## KH-type splicing regulatory protein (KHSRP), Equus caballus

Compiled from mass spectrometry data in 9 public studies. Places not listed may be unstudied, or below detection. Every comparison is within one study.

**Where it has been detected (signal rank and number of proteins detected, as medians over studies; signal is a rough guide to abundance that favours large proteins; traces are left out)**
- myofibroblasts [no. 150 of 3200 (1 study)]
- uterine fluid [no. 140 of 360 (1 study)]
- endometrium [no. 360 of 2000 (1 study)]
- superficial digital flexor tendon [no. 680 of 4600 (1 study)]
- common digital extensor tendon [no. 650 of 3800 (1 study)]
- deep digital flexor tendon [no. 700 of 3900 (1 study)]
- right atrium [no. 1100 of 3900 (2 studies, 950 to 1200)]
- articular cartilage [no. 940 of 3000 (1 study)]
- right ventricle [no. 1200 of 4600 (1 study)]
- left ventricle [no. 1100 of 3600 (2 studies, 940 to 1200)]
- dental pulp [no. 540 of 880 (1 study)]
- left atrium [no. 1100 of 3100 (3 studies, 980 to 1100)]